## XP_020938417.1 – carnosine synthase 1 isoform X2 in Sus scrofa

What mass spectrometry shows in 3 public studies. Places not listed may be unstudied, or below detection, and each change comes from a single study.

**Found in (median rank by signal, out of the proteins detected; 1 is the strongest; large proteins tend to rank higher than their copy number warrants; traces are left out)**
• biceps femoris muscle — no. 130 of 910 (1 study)
• triceps brachii muscle — no. 140 of 950 (1 study)
• skeletal muscle (thigh) — no. 470 of 1700 (1 study)
• skeletal muscle — no. 510 of 1800 (2 studies, 300 to 720)
• skeletal muscle (upper arm) — no. 500 of 1600 (1 study)

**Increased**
• satellite cells isolated from skeletal muscle of 3-day-old pigs and expanded in culture; differentiated vs proliferating, DMD: quantified only in DMD differentiated (n=4)

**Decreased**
• skeletal muscle of domestic pigs; DMD exon 52 deletion vs wild type, younger than 1 week: 2x (n=4)
• skeletal muscle of domestic pigs; DMD exon 52 deletion vs wild type, 4 months old: 2x (n=4)